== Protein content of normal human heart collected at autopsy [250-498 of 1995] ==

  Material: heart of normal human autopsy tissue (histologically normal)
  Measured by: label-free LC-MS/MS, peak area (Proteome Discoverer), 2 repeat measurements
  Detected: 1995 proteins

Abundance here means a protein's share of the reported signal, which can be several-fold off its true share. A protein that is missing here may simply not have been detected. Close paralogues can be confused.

Profilin-1 (PFN1): 0.051%; Caveolae-associated protein 1 (CAVIN1): 0.051%; Electrogenic aspartate/glutamate antiporter SLC25A13, mitochondrial (SLC25A13): 0.05%; Haptoglobin (HP): 0.05%; 3-hydroxyisobutyrate dehydrogenase, mitochondrial (HIBADH): 0.05%; Protein-glutamine gamma-glutamyltransferase 2 (TGM2): 0.049%; Ketimine reductase mu-crystallin (CRYM): 0.049%; Dihydropyrimidinase-related protein 2 (DPYSL2): 0.049%; Glutamate dehydrogenase 1, mitochondrial (GLUD1): 0.049%.
UTP--glucose-1-phosphate uridylyltransferase (UGP2): 0.049%; Glutathione S-transferase omega-1 (GSTO1): 0.049%; Basement membrane-specific heparan sulfate proteoglycan core protein (HSPG2): 0.048%; Filamin-B (FLNB): 0.048%; Tubulin beta-4B chain (TUBB4B): 0.048%; Cadherin-13 (CDH13): 0.047%; Sodium/potassium-transporting ATPase subunit beta-1 (ATP1B1): 0.047%; NADH dehydrogenase [ubiquinone] 1 beta subcomplex subunit 4 (NDUFB4): 0.047%; D-beta-hydroxybutyrate dehydrogenase, mitochondrial (BDH1): 0.047%.
Myosin-11 (MYH11): 0.047%; Tubulin beta chain (TUBB): 0.046%; Methanethiol oxidase (SELENBP1): 0.045%; Membrane-bound transcription factor site-1 protease (MBTPS1): 0.045%, seen in 1 of 2; Immunoglobulin heavy constant alpha 1 (IGHA1): 0.045%; 14-3-3 protein theta (YWHAQ): 0.045%; Tubulin beta-2B chain (TUBB2B): 0.045%; Tubulin beta-2A chain (TUBB2A): 0.045%; Elongation factor Tu, mitochondrial (TUFM): 0.045%.
Tubulin beta-3 chain (TUBB3): 0.045%; 14-3-3 protein beta/alpha (YWHAB): 0.045%; Heat shock protein 75 kDa, mitochondrial (TRAP1): 0.045%; Sodium/potassium-transporting ATPase subunit alpha-1 (ATP1A1): 0.044%; NADH dehydrogenase [ubiquinone] 1 beta subcomplex subunit 9 (NDUFB9): 0.044%; Glutathione S-transferase Mu 2 (GSTM2): 0.043%; Glycogen debranching enzyme (AGL): 0.043%; Acid ceramidase (ASAH1): 0.043%; NADH dehydrogenase [ubiquinone] 1 alpha subcomplex subunit 12 (NDUFA12): 0.042%.
Tripeptidyl-peptidase 1 (TPP1): 0.042%; Alcohol dehydrogenase class-3 (ADH5): 0.042%; Haptoglobin-related protein (HPR): 0.042%; Glycerol-3-phosphate dehydrogenase 1-like protein (GPD1L): 0.042%; Immunoglobulin lambda constant 2 (IGLC2): 0.041%; Prelamin-A/C (LMNA): 0.041%; Cadherin-2 (CDH2): 0.041%; CD81 antigen (CD81): 0.04%; Protein S100-A6 (S100A6): 0.04%.
GTP:AMP phosphotransferase AK3, mitochondrial (AK3): 0.04%; Myosin-10 (MYH10): 0.04%; Keratin, type II cytoskeletal 8 (KRT8): 0.04%; Keratin, type II cytoskeletal 7 (KRT7): 0.04%; Protein disulfide-isomerase (P4HB): 0.04%; Aldo-keto reductase family 1 member B15 (AKR1B15): 0.039%; Alpha-2-macroglobulin (A2M): 0.039%; PDZ and LIM domain protein 5 (PDLIM5): 0.039%; Methylcrotonoyl-CoA carboxylase beta chain, mitochondrial (MCCC2): 0.039%.
Filamin-A (FLNA): 0.039%; Spectrin alpha chain, non-erythrocytic 1 (SPTAN1): 0.038%; Myosin light chain 1/3, skeletal muscle isoform (MYL1): 0.037%; Immunoglobulin lambda-like polypeptide 5 (IGLL5): 0.037%; Hexokinase HKDC1 (HKDC1): 0.037%; Ezrin (EZR): 0.037%; Glutamate dehydrogenase 2, mitochondrial (GLUD2): 0.037%; ATP synthase F(0) complex subunit e, mitochondrial (ATP5ME): 0.036%; NADH dehydrogenase [ubiquinone] 1 beta subcomplex subunit 11, mitochondrial (NDUFB11): 0.036%.
Short-chain specific acyl-CoA dehydrogenase, mitochondrial (ACADS): 0.036%; NADH dehydrogenase [ubiquinone] iron-sulfur protein 5 (NDUFS5): 0.036%; Ubiquinone biosynthesis O-methyltransferase, mitochondrial (COQ3): 0.035%; Succinate--CoA ligase [GDP-forming] subunit beta, mitochondrial (SUCLG2): 0.035%; Vitamin D-binding protein (GC): 0.035%; Carnitine O-palmitoyltransferase 1, muscle isoform (CPT1B): 0.034%; Enoyl-CoA delta isomerase 2 (ECI2): 0.034%; Sodium/potassium-transporting ATPase subunit alpha-2 (ATP1A2): 0.034%; Adenylate kinase 2, mitochondrial (AK2): 0.034%.
Delta-1-pyrroline-5-carboxylate dehydrogenase, mitochondrial (ALDH4A1): 0.033%; Fatty acid-binding protein 5 (FABP5): 0.033%; Large ribosomal subunit protein uL14 (RPL23): 0.033%; Amine oxidase [flavin-containing] A (MAOA): 0.033%; Laminin subunit beta-2 (LAMB2): 0.033%; Moesin (MSN): 0.032%; Beta-2-glycoprotein 1 (APOH): 0.032%; Large ribosomal subunit protein P1 (RPLP1): 0.031%; Dihydropyrimidinase-related protein 1 (CRMP1): 0.031%.
Myomesin-3 (MYOM3): 0.031%; NADH dehydrogenase [ubiquinone] iron-sulfur protein 4, mitochondrial (NDUFS4): 0.031%; Tubulin beta-4A chain (TUBB4A): 0.031%; Glutathione S-transferase Mu 5 (GSTM5): 0.031%; Quinone oxidoreductase (CRYZ): 0.031%; Phosphoglucomutase-like protein 5 (PGM5): 0.031%; NADH dehydrogenase [ubiquinone] 1 alpha subcomplex subunit 7 (NDUFA7): 0.031%; NADH dehydrogenase [ubiquinone] 1 alpha subcomplex subunit 6 (NDUFA6): 0.03%; Heat shock protein beta-7 (HSPB7): 0.03%.
Large ribosomal subunit protein P2 (RPLP2): 0.03%; NADH-cytochrome b5 reductase 3 (CYB5R3): 0.03%; Galectin-3-binding protein (LGALS3BP): 0.03%; Histone H1.3 (H1-3): 0.03%; Histone H1.4 (H1-4): 0.03%; D-dopachrome decarboxylase (DDT): 0.03%; Mitochondrial pyruvate carrier 2 (MPC2): 0.03%; RNA-binding protein 25 (RBM25): 0.029%, seen in 1 of 2; Glutathione S-transferase 3, mitochondrial (MGST3): 0.029%.
Thiosulfate sulfurtransferase (TST): 0.029%; Radixin (RDX): 0.029%; NAD(P)H-hydrate epimerase (NAXE): 0.028%; Myozenin-2 (MYOZ2): 0.028%; Hsc70-interacting protein (ST13): 0.028%; Dystrophin (DMD): 0.028%; NADH dehydrogenase [ubiquinone] 1 alpha subcomplex subunit 11 (NDUFA11): 0.027%; Ceruloplasmin (CP): 0.027%; Protein-L-isoaspartate(D-aspartate) O-methyltransferase (PCMT1): 0.027%.
Cofilin-2 (CFL2): 0.027%; NADH dehydrogenase [ubiquinone] 1 alpha subcomplex subunit 8 (NDUFA8): 0.027%; Tryptophan--tRNA ligase, cytoplasmic (WARS1): 0.027%; Ubiquinone biosynthesis protein COQ9, mitochondrial (COQ9): 0.026%; Glycogenin-1 (GYG1): 0.026%; L-xylulose reductase (DCXR): 0.026%; Clathrin heavy chain 1 (CLTC): 0.026%; Adiponectin (ADIPOQ): 0.026%; Caveolin-3 (CAV3): 0.025%.
Succinate--CoA ligase [ADP-forming] subunit beta, mitochondrial (SUCLA2): 0.025%; Laminin subunit alpha-2 (LAMA2): 0.025%; Peripherin (PRPH): 0.025%; Nidogen-1 (NID1): 0.024%; Acyl-CoA-binding protein (DBI): 0.024%; Neuroblast differentiation-associated protein AHNAK (AHNAK): 0.024%; Glutathione S-transferase Mu 3 (GSTM3): 0.024%; Adenosine 5'-monophosphoramidase HINT1 (HINT1): 0.024%; Cytosol aminopeptidase (LAP3): 0.024%.
Caveolin-1 (CAV1): 0.023%; Alpha-ketoglutarate dehydrogenase component 4 (KGD4): 0.023%; Alpha-aminoadipic semialdehyde dehydrogenase (ALDH7A1): 0.023%; Cofilin-1 (CFL1): 0.023%; Spectrin beta chain, non-erythrocytic 1 (SPTBN1): 0.023%; Acyl-protein thioesterase 1 (LYPLA1): 0.023%; Immunoglobulin lambda constant 7 (IGLC7): 0.023%; NADH dehydrogenase [ubiquinone] 1 beta subcomplex subunit 8, mitochondrial (NDUFB8): 0.023%; Potassium-transporting ATPase alpha chain 2 (ATP12A): 0.023%.
Elongation factor 2 (EEF2): 0.023%; Fibrinogen alpha chain (FGA): 0.022%; Acyl-coenzyme A thioesterase 13 (ACOT13): 0.022%; Glutathione peroxidase 3 (GPX3): 0.022%; Mitochondrial fission 1 protein (FIS1): 0.022%; Nebulette (NEBL): 0.022%; Propionyl-CoA carboxylase beta chain, mitochondrial (PCCB): 0.022%; Delta-sarcoglycan (SGCD): 0.022%; Succinate-semialdehyde dehydrogenase, mitochondrial (ALDH5A1): 0.022%.
NADH dehydrogenase [ubiquinone] 1 beta subcomplex subunit 7 (NDUFB7): 0.022%; Heterogeneous nuclear ribonucleoprotein K (HNRNPK): 0.022%; Tubulin beta-6 chain (TUBB6): 0.022%; Annexin A1 (ANXA1): 0.021%; Complement C3 (C3): 0.021%; Catalase (CAT): 0.021%; Proteasome subunit alpha type-5 (PSMA5): 0.021%; Junction plakoglobin (JUP): 0.021%; Enoyl-CoA delta isomerase 1, mitochondrial (ECI1): 0.021%.
Sorting and assembly machinery component 50 homolog (SAMM50): 0.021%; Isocitrate dehydrogenase [NAD] subunit alpha, mitochondrial (IDH3A): 0.021%; Rab GDP dissociation inhibitor beta (GDI2): 0.021%; Ras-related protein Rab-1B (RAB1B): 0.02%; Ras-related protein Rab-1A (RAB1A): 0.02%; Nucleoside diphosphate kinase B (NME2): 0.02%; Protein Niban 1 (NIBAN1): 0.02%; Laminin subunit beta-1 (LAMB1): 0.02%; Calpastatin (CAST): 0.02%.
Complement C4-A (C4A): 0.02%; Complement C4-B (C4B): 0.02%; Glycogen [starch] synthase, muscle (GYS1): 0.02%; CD59 glycoprotein (CD59): 0.02%; NADH dehydrogenase [ubiquinone] iron-sulfur protein 7, mitochondrial (NDUFS7): 0.019%; Collagen alpha-2(IV) chain (COL4A2): 0.019%; Proteasome subunit alpha-type 8 (PSMA8): 0.019%; Proteasome subunit alpha type-7 (PSMA7): 0.019%; Lumican (LUM): 0.019%.
ATP synthase F(0) complex subunit k, mitochondrial (ATP5MK): 0.019%; Small ribosomal subunit protein uS5 (RPS2): 0.019%; ATP synthase F(1) complex subunit epsilon, mitochondrial (ATP5F1E): 0.019%, seen in 1 of 2; Carbonic anhydrase 2 (CA2): 0.019%; Dihydropteridine reductase (QDPR): 0.019%; Myosin-9 (MYH9): 0.019%; Decorin (DCN): 0.019%; Peroxiredoxin-4 (PRDX4): 0.018%; Protein disulfide-isomerase A3 (PDIA3): 0.018%.
Inositol monophosphatase 1 (IMPA1): 0.018%; Alpha-1B-glycoprotein (A1BG): 0.018%; Large ribosomal subunit protein eL18 (RPL18): 0.018%; Alpha-2-HS-glycoprotein (AHSG): 0.018%; Matrix-remodeling-associated protein 7 (MXRA7): 0.018%; 4-trimethylaminobutyraldehyde dehydrogenase (ALDH9A1): 0.018%; Cathepsin B (CTSB): 0.018%; Hexokinase-2 (HK2): 0.018%; Proteasome subunit alpha type-4 (PSMA4): 0.018%.
Short/branched chain specific acyl-CoA dehydrogenase, mitochondrial (ACADSB): 0.018%; Rab GDP dissociation inhibitor alpha (GDI1): 0.018%; Puromycin-sensitive aminopeptidase (NPEPPS): 0.018%; Isovaleryl-CoA dehydrogenase, mitochondrial (IVD): 0.018%; Delta-aminolevulinic acid dehydratase (ALAD): 0.018%; Serine/threonine-protein phosphatase 2A 65 kDa regulatory subunit A alpha isoform (PPP2R1A): 0.018%; Oxaloacetate tautomerase FAHD1, mitochondrial (FAHD1): 0.018%; Cytoplasmic aconitate hydratase (ACO1): 0.018%; Putative heat shock protein HSP 90-beta-3 (HSP90AB3P): 0.018%.
Mitochondrial carrier homolog 2 (MTCH2): 0.018%; Prostaglandin E synthase 2 (PTGES2): 0.018%; Metaxin-2 (MTX2): 0.017%; Cystatin-B (CSTB): 0.017%; Nidogen-2 (NID2): 0.017%; Hydroxyacylglutathione hydrolase, mitochondrial (HAGH): 0.017%; S-formylglutathione hydrolase (ESD): 0.017%; Large ribosomal subunit protein uL10 (RPLP0): 0.017%; Ribonuclease inhibitor (RNH1): 0.017%.
Calnexin (CANX): 0.016%; Glycogen [starch] synthase, liver (GYS2): 0.016%; Integrin beta-1 (ITGB1): 0.016%; Adenosine 5'-monophosphoramidase HINT2 (HINT2): 0.016%; Cyclin-G-associated kinase (GAK): 0.016%, seen in 1 of 2; Large ribosomal subunit protein uL23 (RPL23A): 0.016%; Core histone macro-H2A.1 (MACROH2A1): 0.016%; Serine/threonine-protein phosphatase 2A catalytic subunit alpha isoform (PPP2CA): 0.016%; Aflatoxin B1 aldehyde reductase member 2 (AKR7A2): 0.016%.
Potassium-transporting ATPase alpha chain 1 (ATP4A): 0.016%, seen in 1 of 2; Large ribosomal subunit protein eL8 (RPL7A): 0.016%; Ras-related protein Rab-10 (RAB10): 0.016%; Cytochrome c oxidase assembly protein COX20, mitochondrial (COX20): 0.016%; Nascent polypeptide-associated complex subunit alpha, muscle-specific form (NACA): 0.016%; Small ribosomal subunit protein uS7 (RPS5): 0.015%; Plectin (PLEC): 0.015%; Mitochondrial-processing peptidase subunit beta (PMPCB): 0.015%; MICOS complex subunit MIC27 (APOOL): 0.015%.
Propionyl-CoA carboxylase alpha chain, mitochondrial (PCCA): 0.015%; Aldehyde dehydrogenase 1A1 (ALDH1A1): 0.015%; MICOS complex subunit MIC19 (CHCHD3): 0.015%; Lactoylglutathione lyase (GLO1): 0.015%; PRA1 family protein 3 (ARL6IP5): 0.015%, seen in 1 of 2; Glutathione S-transferase Mu 1 (GSTM1): 0.015%; Palmitoyl-protein thioesterase ABHD10, mitochondrial (ABHD10): 0.015%; Protein disulfide-isomerase A6 (PDIA6): 0.015%; Branched-chain-amino-acid aminotransferase, mitochondrial (BCAT2): 0.015%.
Pyruvate dehydrogenase protein X component, mitochondrial (PDHX): 0.015%; PDZ and LIM domain protein 1 (PDLIM1): 0.015%; Immunoglobulin heavy constant alpha 2 (IGHA2): 0.015%; Ras-related protein Rab-8B (RAB8B): 0.015%; Ras-related protein Rab-15 (RAB15): 0.015%; Ras-related protein Rab-35 (RAB35): 0.015%; Ras-related protein Rab-8A (RAB8A): 0.015%; Pregnancy zone protein (PZP): 0.015%; EH domain-containing protein 2 (EHD2): 0.014%.
Calreticulin (CALR): 0.014%; Proteasome subunit alpha type-1 (PSMA1): 0.014%; Carnitine O-acetyltransferase (CRAT): 0.014%; Glucosamine-6-phosphate deaminase 2 (GNPDA2): 0.014%; Endoplasmin (HSP90B1): 0.014%; Succinate--CoA ligase [ADP/GDP-forming] subunit alpha, mitochondrial (SUCLG1): 0.014%.